Title: Bordetella pertussis BP3831, ABC transporter periplasmic amino acid-binding protein

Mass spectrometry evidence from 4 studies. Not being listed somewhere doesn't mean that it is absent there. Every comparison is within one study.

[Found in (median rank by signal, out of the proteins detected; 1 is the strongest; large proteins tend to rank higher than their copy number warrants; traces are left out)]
  cultured cells — no. 140 of 1500 (4 studies, 18 to 370)

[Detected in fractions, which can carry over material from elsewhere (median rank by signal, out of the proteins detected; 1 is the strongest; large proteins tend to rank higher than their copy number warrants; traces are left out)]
  cultured cells, culture medium — no. 30 of 710 (1 study)

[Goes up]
  JN1 rplN 5'-UTR mutant vs wild type [TCA-precipitated culture supernatant of Bordetella pertussis Tohama I grown in Stainer-Scholte medium]: 2.2-fold (n=3)

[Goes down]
  iron-depleted vs iron-replete medium, wild type [Bordetella pertussis Tohama I cultured in Steiner-Scholte medium]: 1.8-fold (n=4)
  iron-depleted vs iron-replete medium, hfq mutant [Bordetella pertussis Tohama I cultured in Steiner-Scholte medium]: 1.9-fold (n=4)
  50 mM MgSO4 modulating conditions vs non-modulating conditions, in wild type [Bordetella pertussis Tohama I cells grown in Stainer-Scholte medium]: 1.8-fold (n=5)